## Akkermansia muciniphila Malate dehydrogenase (mdh) [B2UKY5]

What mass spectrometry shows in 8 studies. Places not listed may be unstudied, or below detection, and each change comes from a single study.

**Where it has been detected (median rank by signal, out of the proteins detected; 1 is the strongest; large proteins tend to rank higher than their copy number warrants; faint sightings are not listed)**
cultured cells; #96 of 1400 (6 studies, 14 to 170)
feces (Mus musculus with Bacteroides caecimuris with Akkermansia muciniphila); #540 of 3900 (1 study)

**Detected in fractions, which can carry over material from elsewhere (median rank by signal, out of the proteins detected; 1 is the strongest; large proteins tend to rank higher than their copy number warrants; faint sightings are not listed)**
cultured cells, EV-free supernatant; #14 of 1000 (1 study)
cultured cells, extracellular vesicles; #190 of 1400 (2 studies, 140 to 240)

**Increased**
added Akkermansia muciniphila vs Bacteroides caecimuris alone, in control mice, in feces of gnotobiotic mice colonized with Bacteroides caecimuris: quantified only in wild type, +Akkermansia (n=6)
added Akkermansia muciniphila vs Bacteroides caecimuris alone, in Hsp60-deleted mice, in feces of gnotobiotic mice colonized with Bacteroides caecimuris: quantified only in Hsp60 deletion, +Akkermansia (n=6)

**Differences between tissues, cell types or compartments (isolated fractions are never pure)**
extracellular vesicles vs EV-free supernatant, in secreted fractions of Akkermansia muciniphila culture medium: 14× lower (n=3)